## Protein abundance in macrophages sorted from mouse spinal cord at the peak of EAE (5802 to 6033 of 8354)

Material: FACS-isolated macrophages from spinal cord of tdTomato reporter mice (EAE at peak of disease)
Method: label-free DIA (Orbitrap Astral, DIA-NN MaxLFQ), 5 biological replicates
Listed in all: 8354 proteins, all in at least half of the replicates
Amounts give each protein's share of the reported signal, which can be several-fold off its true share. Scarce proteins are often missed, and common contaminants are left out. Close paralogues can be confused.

| Rank | Symbol | Name | Abundance (ppm) | Detected in |
| --- | --- | --- | --- | --- |
| 5802 | Abcd4 | Lysosomal cobalamin transporter ABCD4 | 3 | 5/5 |
| 5803 | Slfn2 | Schlafen family member 2 | 3 | 5/5 |
| 5804 | Wasl | Actin nucleation-promoting factor WASL | 3 | 5/5 |
| 5805 | Ggt5 | Glutathione hydrolase 5 proenzyme | 3 | 5/5 |
| 5806 | Ogfrl1 | Opioid growth factor receptor-like protein 1 | 3 | 5/5 |
| 5807 | Rab6b | Ras-related protein Rab-6B | 3 | 5/5 |
| 5808 | Nars2 | Asparaginyl-tRNA synthetase | 3 | 5/5 |
| 5809 | Snap47 | Synaptosomal-associated protein 47 | 3 | 5/5 |
| 5810 | Camsap2 | Calmodulin-regulated spectrin-associated protein 2 | 3 | 5/5 |
| 5811 | Dolpp1 | Dolichyldiphosphatase 1 | 3 | 5/5 |
| 5812 | Mfge8 | Lactadherin | 3 | 5/5 |
| 5813 | Aamdc | Mth938 domain-containing protein | 3 | 4/5 |
| 5814 | Junb | Transcription factor JunB | 3 | 5/5 |
| 5815 | Tram2 | Translocating chain-associated membrane protein 2 | 3 | 4/5 |
| 5816 | Atp6v0d2 | V-type proton ATPase subunit d 2 | 3 | 5/5 |
| 5817 | Dram2 | DNA damage-regulated autophagy modulator protein 2 | 3 | 5/5 |
| 5818 | Eif1ad | Probable RNA-binding protein EIF1AD | 3 | 5/5 |
| 5819 | Fiz1 | Flt3-interacting zinc finger protein 1 | 3 | 5/5 |
| 5820 | Znf280d | Zinc finger protein 280D | 3 | 4/5 |
| 5821 | Cyb561d1 | Probable transmembrane reductase CYB561D1 | 3 | 4/5 |
| 5822 | Gnb5 | Guanine nucleotide-binding protein subunit beta-5 | 3 | 5/5 |
| 5823 | Pxmp4 | Peroxisomal membrane protein 4 | 3 | 5/5 |
| 5824 | Tmcc1 | Transmembrane and coiled-coil domains protein 1 | 3 | 5/5 |
| 5825 | Sh3bp4 | SH3 domain-binding protein 4 | 2.9 | 5/5 |
| 5826 | Sparc | SPARC | 2.9 | 5/5 |
| 5827 | Selenok | Selenoprotein K | 2.9 | 5/5 |
| 5828 | Oma1 | Metalloendopeptidase OMA1, mitochondrial | 2.9 | 5/5 |
| 5829 | Snupn | Snurportin-1 | 2.9 | 5/5 |
| 5830 | Rex1bd | Required for excision 1-B domain-containing protein | 2.9 | 4/5 |
| 5831 | Wdr13 | WD repeat-containing protein 13 | 2.9 | 5/5 |
| 5832 | H1-6 | Histone H1t | 2.9 | 4/5 |
| 5833 | Traf7 | E3 ubiquitin-protein ligase TRAF7 | 2.9 | 5/5 |
| 5834 | Nf2 | Merlin | 2.9 | 5/5 |
| 5835 | Esrra | Steroid hormone receptor ERR1 | 2.9 | 5/5 |
| 5836 | Elk3 | ETS domain-containing protein Elk-3 | 2.9 | 5/5 |
| 5837 | Gtpbp3 | 5-taurinomethyluridine-[tRNA] synthase subunit GTPB3, mitochondrial | 2.9 | 5/5 |
| 5838 | Strada | STE20-related kinase adapter protein alpha | 2.9 | 5/5 |
| 5839 | Brd7 | Bromodomain-containing protein 7 | 2.9 | 5/5 |
| 5840 | Shkbp1 | SH3KBP1-binding protein 1 | 2.9 | 5/5 |
| 5841 | Pphln1 | Periphilin-1 | 2.9 | 5/5 |
| 5842 | Crybg3 | Beta/gamma crystallin domain-containing protein 3 | 2.9 | 5/5 |
| 5843 | Eif2ak3 | Eukaryotic translation initiation factor 2-alpha kinase 3 | 2.9 | 5/5 |
| 5844 | Ocrl | Inositol polyphosphate 5-phosphatase OCRL | 2.9 | 5/5 |
| 5845 | Mff | Mitochondrial fission factor | 2.9 | 5/5 |
| 5846 | Amy2a5 | Pancreatic alpha-amylase 2a5 | 2.9 | 3/5 |
| 5847 | Ext2 | Exostosin-2 | 2.9 | 5/5 |
| 5848 | Pex26 | Peroxisome assembly protein 26 | 2.9 | 5/5 |
| 5849 | Cep43 | Centrosomal protein 43 | 2.9 | 5/5 |
| 5850 | Serpinh1 | Serpin H1 | 2.9 | 5/5 |
| 5851 | Fmc1 | Protein FMC1 homolog | 2.9 | 5/5 |
| 5852 | Q8C3W1 | Uncharacterized protein C1orf198 homolog | 2.9 | 5/5 |
| 5853 | Setx | Probable helicase senataxin | 2.9 | 5/5 |
| 5854 | Ccnl2 | Cyclin-L2 | 2.9 | 5/5 |
| 5855 | Serpine2 | Glia-derived nexin | 2.9 | 5/5 |
| 5856 | Rabepk | Rab9 effector protein with kelch motifs | 2.9 | 5/5 |
| 5857 | Snx14 | Sorting nexin-14 | 2.9 | 5/5 |
| 5858 | Rin2 | Ras and Rab interactor 2 | 2.9 | 5/5 |
| 5859 | Rbm12b2 | RNA-binding protein 12B-B | 2.9 | 5/5 |
| 5860 | Prrc2a | Protein PRRC2A | 2.9 | 5/5 |
| 5861 | Nxn | Nucleoredoxin | 2.8 | 5/5 |
| 5862 | Gpr132 | Probable G-protein coupled receptor 132 | 2.8 | 5/5 |
| 5863 | Ccdc102a | Coiled-coil domain-containing protein 102A | 2.8 | 4/5 |
| 5864 | Naprt | Nicotinate phosphoribosyltransferase | 2.8 | 5/5 |
| 5865 | Wbp4 | WW domain-binding protein 4 | 2.8 | 5/5 |
| 5866 | Egln1 | Egl nine homolog 1 | 2.8 | 5/5 |
| 5867 | Mrps33 | Small ribosomal subunit protein mS33 | 2.8 | 5/5 |
| 5868 | Snca | Alpha-synuclein | 2.8 | 4/5 |
| 5869 | Dpp6 | A-type potassium channel modulatory protein DPP6 | 2.8 | 5/5 |
| 5870 | Phrf1 | PHD and RING finger domain-containing protein 1 | 2.8 | 5/5 |
| 5871 | Cacnb3 | Voltage-dependent L-type calcium channel subunit beta-3 | 2.8 | 5/5 |
| 5872 | Ttf2 | Transcription termination factor 2 | 2.8 | 5/5 |
| 5873 | Dop1a | Protein DOP1A | 2.8 | 5/5 |
| 5874 | Rilpl1 | RILP-like protein 1 | 2.8 | 4/5 |
| 5875 | Gca | Grancalcin | 2.8 | 5/5 |
| 5876 | Nid1 | Nidogen-1 | 2.8 | 5/5 |
| 5877 | Mitd1 | MIT domain-containing protein 1 | 2.8 | 5/5 |
| 5878 | Baiap2 | BAR/IMD domain-containing adapter protein 2 | 2.8 | 5/5 |
| 5879 | Bpgm | Bisphosphoglycerate mutase | 2.8 | 5/5 |
| 5880 | Vps37a | Vacuolar protein sorting-associated protein 37A | 2.8 | 4/5 |
| 5881 | Nudt19 | Acyl-coenzyme A diphosphatase NUDT19 | 2.8 | 5/5 |
| 5882 | Syn2 | Synapsin-2 | 2.8 | 5/5 |
| 5883 | Cx3cr1 | CX3C chemokine receptor 1 | 2.8 | 4/5 |
| 5884 | Tmub2 | Transmembrane and ubiquitin-like domain-containing protein 2 | 2.8 | 5/5 |
| 5885 | Nudt7 | Peroxisomal coenzyme A diphosphatase NUDT7 | 2.8 | 5/5 |
| 5886 | Mrps18b | Small ribosomal subunit protein mS40 | 2.8 | 4/5 |
| 5887 | Cdan1 | Codanin-1 | 2.8 | 5/5 |
| 5888 | Cstf2t | Cleavage stimulation factor subunit 2 tau variant | 2.8 | 5/5 |
| 5889 | Prepl | Prolyl endopeptidase-like | 2.8 | 5/5 |
| 5890 | Fam32a | Protein FAM32A | 2.8 | 5/5 |
| 5891 | Ppp6r2 | Serine/threonine-protein phosphatase 6 regulatory subunit 2 | 2.8 | 5/5 |
| 5892 | Adam8 | Disintegrin and metalloproteinase domain-containing protein 8 | 2.8 | 5/5 |
| 5893 | Prkci | Protein kinase C iota type | 2.8 | 5/5 |
| 5894 | Rc3h1 | Roquin-1 | 2.8 | 5/5 |
| 5895 | Cdc34 | Ubiquitin-conjugating enzyme E2 R1 | 2.8 | 5/5 |
| 5896 | Des | Desmin | 2.8 | 3/5 |
| 5897 | Kat5 | Histone acetyltransferase KAT5 | 2.8 | 5/5 |
| 5898 | Cdk10 | Cyclin-dependent kinase 10 | 2.8 | 5/5 |
| 5899 | Icam2 | Intercellular adhesion molecule 2 | 2.8 | 5/5 |
| 5900 | Hps4 | BLOC-3 complex member HPS4 | 2.8 | 5/5 |
| 5901 | Acad11 | Acyl-CoA dehydrogenase family member 11 | 2.8 | 5/5 |
| 5902 | Gemin2 | Gem-associated protein 2 | 2.8 | 5/5 |
| 5903 | Gramd1b | Protein Aster-B | 2.7 | 5/5 |
| 5904 | Fv1 | Friend virus susceptibility protein 1 | 2.7 | 5/5 |
| 5905 | Me1 | NADP-dependent malic enzyme | 2.7 | 5/5 |
| 5906 | Nfat5 | Nuclear factor of activated T-cells 5 | 2.7 | 5/5 |
| 5907 | Nab1 | NGFI-A-binding protein 1 | 2.7 | 5/5 |
| 5908 | Neil1 | Endonuclease 8-like 1 | 2.7 | 5/5 |
| 5909 | Orc2 | Origin recognition complex subunit 2 | 2.7 | 5/5 |
| 5910 | Gid4 | Glucose-induced degradation protein 4 homolog | 2.7 | 5/5 |
| 5911 | Desi1 | Desumoylating isopeptidase 1 | 2.7 | 5/5 |
| 5912 | Usp38 | Ubiquitin carboxyl-terminal hydrolase 38 | 2.7 | 5/5 |
| 5913 | Usp40 | Ubiquitin carboxyl-terminal hydrolase 40 | 2.7 | 5/5 |
| 5914 | Cenpi | Centromere protein I | 2.7 | 5/5 |
| 5915 | Arsa | Arylsulfatase A | 2.7 | 5/5 |
| 5916 | Rnft1 | E3 ubiquitin-protein ligase RNFT1 | 2.7 | 5/5 |
| 5917 | Ints12 | Integrator complex subunit 12 | 2.7 | 5/5 |
| 5918 | Irak2 | Interleukin-1 receptor-associated kinase-like 2 | 2.7 | 5/5 |
| 5919 | Cdkn2c | Cyclin-dependent kinase 4 inhibitor C | 2.7 | 3/5 |
| 5920 | Alkbh3 | Alpha-ketoglutarate-dependent dioxygenase alkB homolog 3 | 2.7 | 5/5 |
| 5921 | Tpst1 | Protein-tyrosine sulfotransferase 1 | 2.7 | 5/5 |
| 5922 | Zbtb4 | Zinc finger and BTB domain-containing protein 4 | 2.7 | 3/5 |
| 5923 | Mrpl53 | Large ribosomal subunit protein mL53 | 2.7 | 5/5 |
| 5924 | Sft2d3 | Vesicle transport protein SFT2C | 2.7 | 5/5 |
| 5925 | Selenon | Selenoprotein N | 2.7 | 5/5 |
| 5926 | Spire1 | Protein spire homolog 1 | 2.7 | 4/5 |
| 5927 | Helz | Probable helicase with zinc finger domain | 2.7 | 5/5 |
| 5928 | Gsdma | Gasdermin-A | 2.7 | 4/5 |
| 5929 | Arid4b | AT-rich interactive domain-containing protein 4B | 2.7 | 5/5 |
| 5930 | Agtpbp1 | Cytosolic carboxypeptidase 1 | 2.7 | 5/5 |
| 5931 | Slc6a1 | Sodium- and chloride-dependent GABA transporter 1 | 2.7 | 5/5 |
| 5932 | Slamf6 | SLAM family member 6 | 2.7 | 5/5 |
| 5933 | Tusc3 | Dolichyl-diphosphooligosaccharide--protein glycosyltransferase subunit TUSC3 | 2.7 | 5/5 |
| 5934 | Tubgcp4 | Gamma-tubulin complex component 4 | 2.7 | 5/5 |
| 5935 | Znf280c | Zinc finger protein 280C | 2.7 | 5/5 |
| 5936 | Cdc27 | Cell division cycle protein 27 homolog | 2.7 | 5/5 |
| 5937 | Scrn3 | Secernin-3 | 2.7 | 5/5 |
| 5938 | Cemip2 | Cell surface hyaluronidase | 2.7 | 5/5 |
| 5939 | Evi5 | Ecotropic viral integration site 5 protein | 2.7 | 5/5 |
| 5940 | Rida | 2-iminobutanoate/2-iminopropanoate deaminase | 2.7 | 5/5 |
| 5941 | Telo2 | Telomere length regulation protein TEL2 homolog | 2.7 | 5/5 |
| 5942 | Nup58 | Nucleoporin p58/p45 | 2.7 | 5/5 |
| 5943 | Cadps | Calcium-dependent secretion activator 1 | 2.7 | 5/5 |
| 5944 | Retsat | All-trans-retinol 13,14-reductase | 2.7 | 5/5 |
| 5945 | Tcf20 | Transcription factor 20 | 2.7 | 5/5 |
| 5946 | Rbm45 | RNA-binding protein 45 | 2.7 | 5/5 |
| 5947 | Cyb5d2 | Neuferricin | 2.7 | 5/5 |
| 5948 | Timm8b | Mitochondrial import inner membrane translocase subunit Tim8 B | 2.7 | 5/5 |
| 5949 | Mcrip1 | Mapk-regulated corepressor-interacting protein 1 | 2.7 | 5/5 |
| 5950 | Tmem176b | Transmembrane protein 176B | 2.7 | 5/5 |
| 5951 | Abhd6 | Monoacylglycerol lipase ABHD6 | 2.7 | 5/5 |
| 5952 | Rcc1l | RCC1-like G exchanging factor-like protein | 2.7 | 5/5 |
| 5953 | Zfp90 | Zinc finger protein 90 | 2.7 | 4/5 |
| 5954 | Slc17a5 | Sialin | 2.7 | 5/5 |
| 5955 | Dgkg | Diacylglycerol kinase gamma | 2.7 | 5/5 |
| 5956 | Kntc1 | Kinetochore-associated protein 1 | 2.7 | 5/5 |
| 5957 | Wdr59 | GATOR2 complex protein WDR59 | 2.7 | 5/5 |
| 5958 | Rtp4 | Receptor-transporting protein 4 | 2.7 | 5/5 |
| 5959 | Impact | Protein IMPACT | 2.7 | 5/5 |
| 5960 | Gins4 | DNA replication complex GINS protein SLD5 | 2.7 | 4/5 |
| 5961 | Bcl2 | Apoptosis regulator Bcl-2 | 2.6 | 5/5 |
| 5962 | Ugcg | Ceramide glucosyltransferase | 2.6 | 5/5 |
| 5963 | Serinc3 | Serine incorporator 3 | 2.6 | 5/5 |
| 5964 | Mbtd1 | MBT domain-containing protein 1 | 2.6 | 5/5 |
| 5965 | Trip4 | Activating signal cointegrator 1 | 2.6 | 5/5 |
| 5966 | Kmt2c | Histone-lysine N-methyltransferase 2C | 2.6 | 5/5 |
| 5967 | Slc25a32 | Solute carrier family 25 member 32 | 2.6 | 5/5 |
| 5968 | Usp32 | Ubiquitin carboxyl-terminal hydrolase 32 | 2.6 | 5/5 |
| 5969 | Cebpa | CCAAT/enhancer-binding protein alpha | 2.6 | 5/5 |
| 5970 | Kifap3 | Kinesin-associated protein 3 | 2.6 | 5/5 |
| 5971 | Fam219a | Protein FAM219A | 2.6 | 4/5 |
| 5972 | Snapin | SNARE-associated protein Snapin | 2.6 | 5/5 |
| 5973 | Notch2 | Neurogenic locus notch homolog protein 2 | 2.6 | 5/5 |
| 5974 | Nprl2 | GATOR1 complex protein NPRL2 | 2.6 | 5/5 |
| 5975 | Cnep1r1 | Nuclear envelope phosphatase-regulatory subunit 1 | 2.6 | 5/5 |
| 5976 | Nit1 | Deaminated glutathione amidase | 2.6 | 5/5 |
| 5977 | Tfdp1 | Transcription factor Dp-1 | 2.6 | 5/5 |
| 5978 | Pgpep1 | Pyroglutamyl-peptidase 1 | 2.6 | 4/5 |
| 5979 | Ago3 | Protein argonaute-3 | 2.6 | 5/5 |
| 5980 | Lin7c | Protein lin-7 homolog C | 2.6 | 5/5 |
| 5981 | Dusp22 | Dual specificity protein phosphatase 22 | 2.6 | 5/5 |
| 5982 | Tsen34 | tRNA-splicing endonuclease subunit Sen34 | 2.6 | 5/5 |
| 5983 | Bloc1s1 | Biogenesis of lysosome-related organelles complex 1 subunit 1 | 2.6 | 5/5 |
| 5984 | Banp | Protein BANP | 2.6 | 5/5 |
| 5985 | Ifrd1 | Interferon-related developmental regulator 1 | 2.6 | 5/5 |
| 5986 | Dpysl3 | Dihydropyrimidinase-related protein 3 | 2.6 | 5/5 |
| 5987 | Bin3 | Bridging integrator 3 | 2.6 | 5/5 |
| 5988 | Slc25a36 | Solute carrier family 25 member 36 | 2.6 | 5/5 |
| 5989 | Sdf2 | Stromal cell-derived factor 2 | 2.6 | 5/5 |
| 5990 | Prmt7 | Protein arginine N-methyltransferase 7 | 2.6 | 5/5 |
| 5991 | Cacul1 | CDK2-associated and cullin domain-containing protein 1 | 2.6 | 5/5 |
| 5992 | Gpr68 | G-protein coupled receptor 68 | 2.6 | 5/5 |
| 5993 | Tmem201 | Transmembrane protein 201 | 2.6 | 5/5 |
| 5994 | Cd300lf | CMRF35-like molecule 1 | 2.6 | 5/5 |
| 5995 | Cavin1 | Caveolae-associated protein 1 | 2.6 | 4/5 |
| 5996 | Wdfy1 | WD repeat and FYVE domain-containing protein 1 | 2.6 | 4/5 |
| 5997 | Prmt6 | Protein arginine N-methyltransferase 6 | 2.6 | 5/5 |
| 5998 | Cbfa2t3 | Protein CBFA2T3 | 2.6 | 4/5 |
| 5999 | Cst7 | Cystatin-F | 2.6 | 4/5 |
| 6000 | Phykpl | 5-phosphohydroxy-L-lysine phospho-lyase | 2.5 | 5/5 |
| 6001 | Kifc1 | Kinesin-like protein KIFC1 | 2.5 | 5/5 |
| 6002 | Nenf | Neudesin | 2.5 | 5/5 |
| 6003 | Mpnd | MPN domain-containing protein | 2.5 | 5/5 |
| 6004 | Arsg | Arylsulfatase G | 2.5 | 4/5 |
| 6005 | Zfyve21 | Zinc finger FYVE domain-containing protein 21 | 2.5 | 5/5 |
| 6006 | Mgrn1 | E3 ubiquitin-protein ligase MGRN1 | 2.5 | 5/5 |
| 6007 | Smox | Spermine oxidase | 2.5 | 5/5 |
| 6008 | Eri3 | ERI1 exoribonuclease 3 | 2.5 | 5/5 |
| 6009 | Bmx | Cytoplasmic tyrosine-protein kinase BMX | 2.5 | 5/5 |
| 6010 | Top3a | DNA topoisomerase 3-alpha | 2.5 | 4/5 |
| 6011 | Coq3 | Ubiquinone biosynthesis O-methyltransferase, mitochondrial | 2.5 | 5/5 |
| 6012 | Neurl3 | E3 ubiquitin-protein ligase NEURL3 | 2.5 | 5/5 |
| 6013 | Sergef | Secretion-regulating guanine nucleotide exchange factor | 2.5 | 5/5 |
| 6014 | Trim47 | E3 ubiquitin-protein ligase TRIM47 | 2.5 | 5/5 |
| 6015 | Maf1 | Repressor of RNA polymerase III transcription MAF1 homolog | 2.5 | 5/5 |
| 6016 | Dpcd | Protein DPCD | 2.5 | 5/5 |
| 6017 | Sardh | Sarcosine dehydrogenase, mitochondrial | 2.5 | 5/5 |
| 6018 | Mrpl34 | Large ribosomal subunit protein bL34m | 2.5 | 5/5 |
| 6019 | Snx7 | Sorting nexin-7 | 2.5 | 5/5 |
| 6020 | Slc16a10 | Monocarboxylate transporter 10 | 2.5 | 5/5 |
| 6021 | Slc26a2 | Sulfate transporter | 2.5 | 5/5 |
| 6022 | Pafah2 | Platelet-activating factor acetylhydrolase 2, cytoplasmic | 2.5 | 5/5 |
| 6023 | Txndc16 | Thioredoxin domain-containing protein 16 | 2.5 | 5/5 |
| 6024 | Furin | Furin | 2.5 | 5/5 |
| 6025 | Smim29 | Small integral membrane protein 29 | 2.5 | 4/5 |
| 6026 | Ngdn | Neuroguidin | 2.5 | 5/5 |
| 6027 | Naalad2 | N-acetylated-alpha-linked acidic dipeptidase 2 | 2.5 | 4/5 |
| 6028 | Jmjd7 | Bifunctional peptidase and (3S)-lysyl hydroxylase Jmjd7 | 2.5 | 4/5 |
| 6029 | Hirip3 | HIRA-interacting protein 3 | 2.5 | 5/5 |
| 6030 | Gdf3 | Growth/differentiation factor 3 | 2.5 | 4/5 |
| 6031 | Dcp2 | m7GpppN-mRNA hydrolase | 2.5 | 5/5 |
| 6032 | Ube2j2 | Ubiquitin-conjugating enzyme E2 J2 | 2.5 | 5/5 |
| 6033 | Xylb | Xylulose kinase | 2.5 | 5/5 |